## DNA topoisomerase (Top3a), Rattus norvegicus [D4A6J4]

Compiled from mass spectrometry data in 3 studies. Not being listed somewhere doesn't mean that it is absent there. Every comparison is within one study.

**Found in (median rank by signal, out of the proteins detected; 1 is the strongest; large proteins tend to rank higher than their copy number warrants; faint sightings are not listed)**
- right ventricle: #2600 of 5300 (1 study)
- right atrium: #3600 of 5700 (1 study)
- heart: #4600 of 6700 (1 study)
- INS-1E cells: #6600 of 10000 (1 study)

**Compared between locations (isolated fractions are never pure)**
- Rattus norvegicus INS-1E cells; nucleus vs total lysate: 2.3x higher (n=3)